# Chaetomium thermophilum CTHT_0003440 (Arp2/3 complex 34 kDa subunit)

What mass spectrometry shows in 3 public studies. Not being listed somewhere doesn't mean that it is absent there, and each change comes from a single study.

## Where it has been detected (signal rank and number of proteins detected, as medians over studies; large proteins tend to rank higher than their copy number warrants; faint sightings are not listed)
* cultured cells	#760 of 5000 (1 study)
* mycelium	#860 of 3700 (1 study)

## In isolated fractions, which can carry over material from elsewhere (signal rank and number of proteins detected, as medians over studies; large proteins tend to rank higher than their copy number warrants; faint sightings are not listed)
* cultured cells, high-molecular-weight SEC fractions	#390 of 3000 (1 study)